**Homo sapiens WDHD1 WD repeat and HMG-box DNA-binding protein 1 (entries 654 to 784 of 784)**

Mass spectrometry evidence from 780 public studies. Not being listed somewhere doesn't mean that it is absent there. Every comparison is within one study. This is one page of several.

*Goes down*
• human SK-HEP-1 hepatocellular carcinoma cells; 3D culture vs 2D culture: 1.7x (n=4)
• human pluripotent stem cells differentiating into cerebral organoids; 8 days vs 0 min of differentiation: 1.5x (n=4)
• human SW1222 colorectal cancer cells; hypoxia vs normoxia, both at pH 6.4: 1.8x (n=3)
• intact dorsal forebrain-enriched telencephalic organoids grown from human H9 embryonic stem cells; day 60 vs day 40: 1.6x (n=3)
• intact dorsal forebrain-enriched telencephalic organoids grown from human H9 embryonic stem cells; day 90 vs day 60: 1.8x (n=3)
• PMA-differentiated human THP-1 macrophages vs human THP-1 cells; PMA-differentiated M0 macrophages vs undifferentiated THP-1 monocytes: 2.8x (n=3)
• human naive pluripotent stem cells differentiated in 2D culture toward trophectoderm; 2% DMSO vs N2B27 medium without DMSO: 1.5x
• human U2OS osteosarcoma cells; Nutlin-3a (24 h) vs DMSO, in parental cells: 2.2x (n=10)
• human U2OS osteosarcoma cells; Nutlin-3a (24 h) vs DMSO, in RFX7 knock-out cells: 1.9x (n=10)
• human U-2 OS osteosarcoma cells; 39 °C vs 37 °C in non-silencing control cells: 1.5x (n=4)
• primary human umbilical vein endothelial cells (HUVEC); 1 mM glyoxal (48 h) vs untreated: 1.7x (n=4)
• human UM-Chor1 chordoma cells expressing Cas9; TBXT-inhibiting DARPin D4 vs control DARPin E3_5, both with non-targeting sgRNA: 2.8x (n=3)
• human UM-Chor1 chordoma cells expressing Cas9; TBXT-inhibiting DARPin D4 vs control DARPin E3_5, both with IGFBP3 knockout: 3.3x (n=3)
• human VL-17A cells (HepG2 derivative overexpressing alcohol dehydrogenase and CYP2E1); 100 mM ethanol for 48 h vs untreated: 1.8x (n=5)
• human WaGa Merkel cell carcinoma cells; TA shRNA knockdown vs no knockdown, both with doxycycline for 9 days: 3.4x (n=3)
• human WaGa Merkel cell carcinoma cells; TA shRNA knockdown vs wild type (10 days): 4.2x (n=3)
• human WERI-RB1 retinoblastoma cells; etoposide-resistant WERI-ETOR vs parental WERI-RB1: 2.4x (n=5)
• human WI-38 fibroblast cells; aging vs control: 8.6x

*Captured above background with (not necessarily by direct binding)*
• RIME pull-downs from human 42D enzalutamide-resistant prostate cancer cells; ARNTL pull-down vs IgG, enzalutamide-resistant 42D cells: 3.6x (n=4)
• streptavidin pull-downs of biotinylated proteins from human AD-293 cells transiently expressing BirA* fusions, grown with biotin; BirA*-TLK2 pull-down vs BirA* alone: 2.9x (n=9)
• streptavidin BioID pull-downs from human HEK293 T-REx Flp-In cells; BirA*-FTO pull-down vs NLS-BirA*: 2.6x (n=4)
• streptavidin pull-downs of biotinylated proteins from human HAP1 cells; TurboID-PARP7 pull-down vs parental cells without TurboID: quantified only in TurboID-PARP7 (n=3)
• anti-HA pull-downs from formaldehyde-crosslinked human HAP1 cells; SRBD1-HA pull-down vs parental cells without HA tag: 2.2x (n=4)
• streptavidin pull-downs from human HCT116 cells; base-edited endogenous p53-BirA* fusion vs uncut T2A-BirA* cells (no guide RNA): quantified only in p53-BirA* fusion (n=3)
• immunoprecipitates from DSP-crosslinked human HCT116 cells; anti-Protrudin immunoprecipitation vs no-antibody control: 7.6x (n=3)
• nascent DNA iPOND pull-downs from human HCT116 cells; EdU-biotin nascent DNA pull-down vs no biotin-azide control: quantified only in untreated (n=3)
• streptavidin pull-downs of biotinylated proteins from human HEK293 cells expressing BioID2 fusions; nsp1-BioID2 pull-down vs BioID2-HA control pull-down: 4.6x (n=2)
• APEX proximity-labelling streptavidin pull-downs from human HEK293 cells expressing mu-opioid receptor; EYA4-APEX vs cytosolic APEX: 4.8x (n=3)
• streptavidin pull-downs of biotinylated proteins from human Flp-In T-REx HEK293 cells; TurboID-TTC5 pull-down vs untagged cells, both DMSO: 2.3x (n=2)
• streptavidin pull-downs of biotinylated proteins from human HEK293 Flp-In T-REx cells; BioID2-RPA1 pull-down vs parental cells without bait, untreated: quantified only in RPA1 untreated (n=3)
• streptavidin pull-downs of biotinylated proteins from human HEK293 Flp-In T-REx cells; BioID2-RPA3 pull-down vs parental cells without bait, untreated: quantified only in RPA3 untreated (n=3)
• streptavidin pull-downs from human HEK293 cells; BirA*Flag-tLT330 pull-down vs BirA*Flag alone: 2.8x (n=3)
• streptavidin pull-downs from human HEK293 cells; tLT330-BirA*Flag pull-down vs BirA*Flag alone: 4.5x (n=3)
• human 293T cells; organic solvent extraction of cross-linked nucleic acid-protein complexes vs total cell lysate: 3.8x (n=3)
• anti-GFP chromatin pull-downs from human HEK293T cells with doxycycline-induced GFP-tagged protein; ZBTB11-GFP pull-down vs GFP alone: quantified only in ZBTB11-GFP (n=2)
• anti-GFP chromatin pull-downs from human HEK293T cells with doxycycline-induced GFP-tagged protein; ZBTB7A-GFP pull-down vs GFP alone: quantified only in ZBTB7A-GFP (n=2)
• streptavidin pull-downs from human HEK293T cells expressing TurboID, treated with biotin; TurboID-FOXQ1 pull-down vs TurboID alone: quantified only in TurboID-FOXQ1 (n=4)
• anti-FLAG pull-downs from human HEK293T cells co-expressing FICD and PLD3; FICD-FLAG pull-down vs untagged FICD control: 3.4x (n=3)
• streptavidin pull-downs of biotinylated proteins from live human HEK293T cells expressing APEX2 constructs; APEX2-lamin A fusion vs free APEX2: 3.6x (n=4)
• ChIP pull-downs of crosslinked chromatin from human Jurkat cells; MYB ChIP vs IgG ChIP, both DMSO-treated: 2.6x (n=4)
• ChIP pull-downs of crosslinked chromatin from human Jurkat cells; MYB ChIP vs IgG ChIP, both dTAG-treated: 2.3x (n=4)
• RIME pull-downs from human LNCaP prostate cancer cells; ARNTL pull-down vs IgG, cells in FBS: 2.8x (n=4)
• RIME pull-downs from human LNCaP prostate cancer cells; ARNTL pull-down vs IgG, cells treated with enzalutamide for 48 h: 2.6x (n=4)
• RIME pull-downs from human MCF-7 cells; TRIM24 pull-down vs IgG: 16x (n=4)
• RIME pull-downs from human MCF-7 cells; ERα pull-down vs IgG, both DMSO-treated: quantified only in ER DMSO (n=4)
• RIME pull-downs from human MCF-7 cells; ERα pull-down vs IgG, both dTRIM24-treated: quantified only in ER dTRIM24 (n=4)
• RIME pull-downs from human MCF7 cells; anti-ER pull-down vs rabbit IgG, both Nutlin-treated: 3.3x (n=4)
• streptavidin pull-downs of biotinylated proteins from human MRC-5/hTERT lung fibroblasts expressing TurboID fusions; IRF9-TurboID vs TurboID-GFP, both with IFN-α2 for 20 min: quantified only in IRF9 20 min (n=3)
• anti-CHD1 RIME pull-downs of cross-linked chromatin from human prostate cancer cells vs anti-IgG RIME pull-downs of cross-linked chromatin from human prostate cancer cells; CHD1 pull-down vs IgG control: quantified only in CHD1 IP (n=2)
• streptavidin pull-downs from human RCC4 clear cell renal carcinoma cells expressing TurboID fusions; HILPDA-TurboID pull-down vs NES-TurboID pull-down: 3.6x (n=2)
• streptavidin pull-downs from human U2OS Flp-In T-REx cells expressing TurboID fusions, induced with tetracycline for 24 h; TurboID-TAp53β pull-down vs TurboID alone: 3.2x (n=3)
• streptavidin pull-downs from human U2OS Flp-In T-REx cells expressing TurboID fusions, induced with tetracycline for 24 h; TurboID-Δ133p53α pull-down vs TurboID alone: 3.3x (n=3)
• streptavidin pull-downs from human U2OS Flp-In T-REx cells expressing TurboID fusions, induced with tetracycline for 24 h; TurboID-Δ133p53β pull-down vs TurboID alone: 2.9x (n=3)
• streptavidin pull-downs from human U2OS Flp-In T-REx cells expressing TurboID fusions, induced with tetracycline for 24 h; TurboID-Δ40p53α pull-down vs TurboID alone: 5.5x (n=3)
• RIME chromatin pull-downs from human VCaP cells; SUMO2/3 pull-down vs IgG control pull-down, vehicle-treated: quantified only in SUMO DMSO vehicle (n=3)
• anti-Cav-1 pull-downs from human XG-21 myeloma cells vs anti-IgG isotype control pull-downs from human XG-21 myeloma cells; Cav-1 pull-down vs IgG isotype control pull-down: 2.7x (n=5)

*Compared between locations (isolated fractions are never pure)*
• Homo sapiens; embryonal carcinoma cells vs foreskin fibroblasts: quantified only in EC cells (n=3)
• Homo sapiens; cancer-associated fibroblasts vs cancer cell lines: 2.4x lower (n=3)
• Homo sapiens; embryonic stem cells vs foreskin fibroblasts: quantified only in hESCs (n=3)
• Homo sapiens; fibroblasts vs iPSCs: 2.9x lower (n=3)
• Homo sapiens; foreskin fibroblasts vs H9 embryonic stem cells: 2.1x lower (n=3)
• Homo sapiens; foreskin fibroblasts vs HS980 embryonic stem cells: 2.4x lower (n=3)
• Homo sapiens; immortalized HCMEC/D3 cells vs primary HBMVEC: 2.2x higher (n=3)
• Homo sapiens HEK293F cells; nuclear fraction vs cytoplasmic fraction: 5.4x higher (n=4)
• human HEK293T cells expressing cleavable epitope-tagged REEP5; microsomes vs cell lysate: 1.6x lower (n=3)
• human HEK293T cells expressing cleavable epitope-tagged SEC61b; microsomes vs cell lysate: 1.7x lower (n=3)
• Homo sapiens; HepG2 cells vs PH5CH hepatocytes: 2.3x lower (n=3)
• Homo sapiens; HLE cells vs PH5CH hepatocytes: 1.5x lower (n=3)
• Homo sapiens; HT-29 cells vs iPSCs: 1.8x lower (n=3)
• Homo sapiens; HUVECs vs iPSCs: 8.6x lower (n=3)
• Homo sapiens; hiPS cells vs HEK293 cells, both carrying inducible KRAB-dCas9: 2.3x higher (n=3)
• extracellular vesicles from conditioned medium of human Jurkat cells; 100,000 g pellet vs 10,000 g pellet: 2.9x lower (n=3)
• Homo sapiens; KURAMOCHI vs NIHOVCAR3 cells: 3.8x lower (n=6)
• human neural stem cells; nucleus vs cytosol: 2x lower (n=4)
• Homo sapiens; PC3 vs 22RV1 cells, both vehicle controls in full medium: 2.9x higher (n=2)
• Homo sapiens; RKO cells vs iPSCs: 1.3x lower (n=3)

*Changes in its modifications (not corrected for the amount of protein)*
• K1081 acetylation (O75717): human HAP1 cells; MS-275 (3 µM, 24 h) vs untreated: 1.5x higher (n=3)
• K1081 acetylation (O75717): human HAP1 cells; HDAC2 knockout with catalytically inactive HDAC2 vs wild type: 1.8x higher (n=3)
• K314 acetylation (O75717): human HAP1 cells; HDAC3 knockout with catalytically inactive HDAC3 vs wild type: 1.4x higher (n=3)
• S1041 phosphorylation (O75717): human RPE-1 retinal pigment epithelial cells; DYRK1A(WT)-SFB overexpression vs parental: 2.4x lower (n=4)
• S1041 phosphorylation (O75717): human RPE-1 retinal pigment epithelial cells; kinase-dead DYRK1A(K188R)-SFB vs wild-type DYRK1A-SFB overexpression: 2.4x higher (n=4)
• S1041 phosphorylation (O75717): human SU-DHL-4 cells; additional 10% serum (10 min) vs untreated: 4.5x higher (n=4)
• S1058 phosphorylation (O75717): human retinal pigment epithelial cells; okadaic acid vs untreated: 4.4x higher (n=3)
• S1090 phosphorylation (O75717): human A549 cells; HBSS starvation (1 h) vs fed DMEM: 1.7x lower (n=6)
• S1090 phosphorylation (O75717): human HCT116 cells; Salmonella infection (30 min) vs uninfected: 1.6x higher (n=3)
• S1090 phosphorylation (O75717): human retinal pigment epithelial cells; USP7 inhibitor (4 h) vs untreated: 1.6x higher (n=2)
• S1090 phosphorylation (O75717): human pluripotent stem cells differentiating into cerebral organoids; 8 days vs 0 min of differentiation: 2x lower (n=4)
• S333 phosphorylation (O75717): human retinal pigment epithelial cells; USP7 inhibitor (2 h) vs untreated: 1.5x higher (n=3)
• S333 phosphorylation (O75717): human retinal pigment epithelial cells; USP7 inhibitor (4 h) vs untreated: 2x higher (n=2)
• S333 phosphorylation (O75717): human retinal pigment epithelial cells; okadaic acid vs untreated: 2.1x higher (n=3)
• S333 phosphorylation (O75717): human U251 glioblastoma cells; 10 µM L41 (72 h) vs untreated: 1.6x higher (n=4)
• S367 phosphorylation (O75717): human RPE-1 retinal pigment epithelial cells; DYRK1A(WT)-SFB overexpression vs parental: 2.4x lower (n=4)
• S367 phosphorylation (O75717): human RPE-1 retinal pigment epithelial cells; kinase-dead DYRK1A(K188R)-SFB vs wild-type DYRK1A-SFB overexpression: 2.2x higher (n=4)
• S367 phosphorylation (O75717): human pluripotent stem cells differentiating into cerebral organoids; 8 days vs 0 min of differentiation: 1.4x lower (n=4)
• S367 phosphorylation (O75717): human U2OS osteosarcoma cells; ionizing irradiation vs untreated, urea lysis: 4.7x higher (n=3)
• S367 phosphorylation (O75717): human U2OS osteosarcoma cells; ionizing irradiation vs untreated, RNA-Bee lysis: 6.4x higher (n=3)
• S374 phosphorylation (O75717): human BL-2 Burkitt lymphoma cells; 30 min anti-IgM stimulation vs unstimulated, both with DMSO solvent: 2.4x higher (n=2)
• S374 phosphorylation (O75717): human BT-474 cells; 10% serum (10 min) vs untreated: 2.7x higher (n=4)
• S374 phosphorylation (O75717): human DLD-1 cells; 10% serum (10 min) vs untreated: 6.7x higher (n=4)
• S374 phosphorylation (O75717): human PANC-1 pancreatic carcinoma cells; vvDD-IL2 vaccinia virus infection vs mock: 2.2x higher (n=4)
• S374 phosphorylation (O75717): human retinal pigment epithelial cells; okadaic acid vs untreated: 2.5x higher (n=3)
• S374 phosphorylation (O75717): human SU-DHL-4 cells; additional 10% serum (10 min) vs untreated: 3.4x higher (n=4)
• S374 phosphorylation (O75717): human WM239a melanoma cells stably expressing BRAF V600E; trametinib (1 µM, 2 h) vs DMSO: 2.7x lower (n=4)
• S383 phosphorylation (O75717): human BL-2 Burkitt lymphoma cells; 30 min anti-IgM stimulation vs unstimulated, both with DMSO solvent: 1.3x higher (n=2)
• S383 phosphorylation (O75717): human HCT116 cells; Salmonella infection for 2 h vs 30 min: 1.6x higher (n=3)
• S383 phosphorylation (O75717): human OVCAR5 ovarian cancer cells; cisplatin for 24 h vs untreated, V5-CT45 cells: 1.8x lower (n=4)
• S383 phosphorylation (O75717): human retinal pigment epithelial cells; okadaic acid vs untreated: 1.3x higher (n=3)
• S383 phosphorylation (O75717): human RPE-1 retinal pigment epithelial cells; DYRK1A(WT)-SFB overexpression vs parental: 2.6x lower (n=4)
• S383 phosphorylation (O75717): human RPE-1 retinal pigment epithelial cells; kinase-dead DYRK1A(K188R)-SFB vs wild-type DYRK1A-SFB overexpression: 2.3x higher (n=4)
• S383 phosphorylation (O75717): human U2OS cells; SP600125 (10 µM, 48 h) vs DMSO: 1.7x lower (n=3)
• S383 phosphorylation (O75717): human U2OS osteosarcoma cells; ionizing irradiation vs untreated, urea lysis: 2.3x lower (n=3)
• S387 phosphorylation (O75717): FACS-sorted erythroid cells from in vitro differentiation of human CD34+ hematopoietic stem and progenitor cells; orthochromatic stage vs polychromatophilic stage: 6.8x lower (n=4)
• S394 phosphorylation (O75717): human MIA PaCa-2 pancreatic cancer cells; MRTX1257 (24 h) vs DMSO: 1.6x lower (n=4)
• S394 phosphorylation (O75717): human pancreatic ductal adenocarcinoma cells; copanlisib plus subasumstat (24 h) vs vehicle control (24 h): 1.7x lower (n=3)
• S394 phosphorylation (O75717): human pluripotent stem cells differentiating into cerebral organoids; 8 days vs 0 min of differentiation: 1.6x lower (n=4)
• S407 phosphorylation (O75717): human RPE-1 retinal pigment epithelial cells; DYRK1A(WT)-SFB overexpression vs parental: 3.1x lower (n=4)
• S407 phosphorylation (O75717): human RPE-1 retinal pigment epithelial cells; kinase-dead DYRK1A(K188R)-SFB vs wild-type DYRK1A-SFB overexpression: 4.2x higher (n=4)
• S407 phosphorylation (O75717): human pluripotent stem cells differentiating into cerebral organoids; 8 days vs 0 min of differentiation: 1.3x lower (n=4)
• S407 phosphorylation (O75717): human SW837 colorectal cancer cells; MRTX1257 (72 h) vs DMSO: 1.4x lower (n=4)
• S868 phosphorylation (O75717): human Jurkat T cells; activation for 6 h vs unstimulated: 2.2x lower (n=3)
• S868 phosphorylation (O75717): human MIA PaCa-2 pancreatic cancer cells; MRTX1257 (24 h) vs DMSO: 1.4x lower (n=4)
• S868 phosphorylation (O75717): human OVCAR5 ovarian cancer cells; cisplatin for 24 h vs untreated, V5 control cells: 2.6x higher (n=4)
• S868 phosphorylation (O75717): human retinal pigment epithelial cells; okadaic acid vs untreated: 1.4x lower (n=3)
• S868 phosphorylation (O75717): human pluripotent stem cells differentiating into cerebral organoids; 8 days vs 0 min of differentiation: 1.8x lower (n=4)
• S868 phosphorylation (O75717): human SW837 colorectal cancer cells; MRTX1257 (72 h) vs DMSO: 1.4x lower (n=4)
• S868 phosphorylation (O75717): orthotopic xenograft tumours of human HPAF-II pancreatic cancer cells in NSG mice; ETC-159 (56 h) vs vehicle: 3.2x lower (n=5)
• S958 phosphorylation (O75717): human BL-2 Burkitt lymphoma cells; 30 min anti-IgM stimulation vs unstimulated, both with DMSO solvent: 2.5x lower (n=2)
• S958 phosphorylation (O75717): human DLD-1 cells; 10% serum (10 min) vs untreated: 3.1x lower (n=4)
• S958 phosphorylation (O75717): human NCI-H358 lung cancer cells; MRTX1257 (24 h) vs DMSO: 1.6x lower (n=4)
• S958 phosphorylation (O75717): human pluripotent stem cells differentiating into cerebral organoids; 4 days vs 0 min of differentiation: 2.3x lower (n=4)
• T415 phosphorylation (O75717): human PANC-1 pancreatic carcinoma cells; vvDD-IL2 vaccinia virus infection vs mock: 1.3x lower (n=4)